Rattus norvegicus Sf3b1 Splicing factor 3B subunit 1 [G3V7T6]

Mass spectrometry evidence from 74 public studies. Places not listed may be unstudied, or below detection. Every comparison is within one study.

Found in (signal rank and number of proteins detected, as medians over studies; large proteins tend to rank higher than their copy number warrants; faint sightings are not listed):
R28 cells — no. 140 of 4200 (1 study)
heart primordium — no. 190 of 7200 (1 study)
thymus — no. 180 of 3800 (1 study)
primitive heart tube — no. 290 of 7100 (1 study)
cardiomyocyte-neuron co-culture — no. 230 of 2500 (1 study)
astrocytes — no. 300 of 3700 (1 study)
neurointermediate lobe of pituitary — no. 430 of 7400 (2 studies, 350 to 520)
atrial cardiomyocytes — no. 470 of 4400 (1 study)
RCS cells — no. 430 of 3400 (1 study)
ovary — no. 380 of 2400 (1 study)
INS-1 cells — no. 570 of 5000 (1 study)
biotube graft — no. 320 of 1600 (1 study)
INS-1E cells — no. 650 of 6300 (2 studies, 540 to 770)
cortical neurons — no. 590 of 3300 (2 studies)
submandibular gland — no. 800 of 4700 (1 study)
oligodendrocyte precursor cells — no. 730 of 3400 (1 study)
prostate — no. 850 of 3900 (1 study)
bone marrow mesenchymal stromal cells — no. 1200 of 7300 (1 study)
NR8383 cells — no. 1100 of 6000 (1 study)
nucleus accumbens — no. 1300 of 5900 (2 studies, 980 to 1500)
lung — no. 1500 of 7600 (2 studies, 1500 to 1600)
glomerulus — no. 1400 of 6200 (1 study)
ependymal cells — no. 600 of 1100 (1 study)
spermatids — no. 1200 of 4200 (1 study)
spermatocytes — no. 1200 of 4300 (1 study)
cardiomyocytes — no. 1200 of 4000 (3 studies, 750 to 2000)
right atrium — no. 1400 of 5700 (1 study)
testis — no. 1300 of 4400 (2 studies, 1000 to 1500)
kidney — no. 1600 of 7300 (3 studies, 1000 to 1900)
PC12 cells — no. 1200 of 3700 (2 studies, 1000 to 1400)
left atrium — no. 1500 of 5600 (1 study)
Sertoli cells — no. 1500 of 4400 (1 study)
left ventricle — no. 1600 of 5400 (1 study)
right ventricle — no. 1700 of 5300 (1 study)
cultured neuronal cells — no. 1800 of 6300 (1 study)
cerebellum molecular layer — no. 1700 of 5100 (1 study)
liver — no. 1500 of 3700 (7 studies, 630 to 2300)
heart left ventricle — no. 1400 of 3400 (3 studies, 1200 to 2300)
medial amygdala — no. 1700 of 4500 (1 study)
colon — no. 1100 of 1800 (1 study)
kidney tubules — no. 2000 of 5900 (1 study)
medial prefrontal cortex — no. 1700 of 4500 (1 study)
frontal cortex — no. 2100 of 5800 (2 studies, 820 to 3300)
trigeminal ganglion — no. 2000 of 4800 (1 study)
cardiac fibroblasts — no. 1600 of 2800 (1 study)
heart — no. 2100 of 4500 (6 studies, 870 to 2400)
hippocampus — no. 2100 of 4800 (7 studies, 1200 to 2700)
cerebral cortex — no. 2000 of 3900 (1 study)
cerebellar white matter — no. 2200 of 4900 (1 study)
neocortex — no. 2000 of 3300 (1 study)
skeletal muscle — no. 2100 of 3400 (1 study)
spinal cord — no. 3200 of 6700 (2 studies, 2400 to 4000)

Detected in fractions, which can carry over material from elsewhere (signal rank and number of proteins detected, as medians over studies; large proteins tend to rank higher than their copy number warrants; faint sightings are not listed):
cultured neuronal cells, culture medium — no. 150 of 2900 (1 study)
cardiomyocytes, membranes and myofilaments — no. 120 of 1500 (1 study)
INS-1E cells, nucleus — no. 350 of 9300 (1 study)
L6 myoblasts, membranes — no. 350 of 6200 (1 study)
INS-1E cells, membranes — no. 430 of 9300 (1 study)
forebrain, nucleus — no. 190 of 850 (1 study)
liver, microsomes — no. 510 of 5400 (1 study)

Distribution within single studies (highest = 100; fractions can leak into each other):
testis 100, lung 61, kidney 45, skeletal muscle 31
microvascular fragment spheroids 100, angiotumoroids 53, tumor cell spheroids 28
fractions of INS-1E cells: nucleus 100, membranes 46, whole 24, cytoplasm 3

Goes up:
angiotumoroid (tumor cells plus microvascular fragments) vs tumor cell spheroid, in angiotumoroids of primary rat breast tumor cells co-cultured with adipose-derived microvascular fragments in low-attachment culture vs spheroids of primary rat breast tumor cells grown in low-attachment culture: 1.9× (n=4)

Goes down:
angiotumoroid (tumor cells plus microvascular fragments) vs microvascular fragment spheroid, in angiotumoroids of primary rat breast tumor cells co-cultured with adipose-derived microvascular fragments in low-attachment culture vs spheroids of rat adipose-derived microvascular fragments grown in low-attachment culture: 1.7× (n=4)
3 days of differentiation vs undifferentiated myoblasts, in membrane-enriched fraction of rat L6 myoblast cell line differentiated into myotubes: 1.4× (n=3)
7-day myotubes vs undifferentiated myoblasts, in membrane-enriched fraction of rat L6 myoblast cell line differentiated into myotubes: 1.5× (n=3)

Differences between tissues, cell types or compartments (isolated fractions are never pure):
cardiac fibroblasts vs cardiomyocytes, in Rattus norvegicus: 1.7× lower (n=3)
defect callus with scaffold vs contralateral bone, diabetic rats, 21 days, in femoral bone tissue of rats: 1.8× lower (n=4)
cytoplasm vs total lysate, in Rattus norvegicus INS-1E cells: 11× lower (n=3)
membrane fraction vs total lysate, in Rattus norvegicus INS-1E cells: 1.6× higher (n=3)
nucleus vs total lysate, in Rattus norvegicus INS-1E cells: 3.9× higher (n=3)
testis vs kidney, in Rattus norvegicus: 2.3× higher (n=4)
testis vs liver, in Rattus norvegicus: 2.1× higher (n=3)

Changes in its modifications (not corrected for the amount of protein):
S194 phosphorylation (G3V7T6): hyperosmotic stress vs untreated, in differentiated rat L6 myotubes: 2.4× lower (n=3)
S332 phosphorylation (G3V7T6): hyperosmotic stress vs untreated, in differentiated rat L6 myotubes: 4.1× lower (n=3)
T207 and/or T211 phosphorylation (G3V7T6): hyperosmotic stress vs untreated, in differentiated rat L6 myotubes: 5.2× lower (n=3)
T244 and/or T248 phosphorylation (G3V7T6): hyperosmotic stress vs untreated, in differentiated rat L6 myotubes: 2.3× lower (n=3)
T326 phosphorylation (G3V7T6): hyperosmotic stress vs untreated, in differentiated rat L6 myotubes: 1.8× lower (n=3)
T328 phosphorylation (G3V7T6): hyperosmotic stress vs untreated, in differentiated rat L6 myotubes: 1.7× lower (n=3)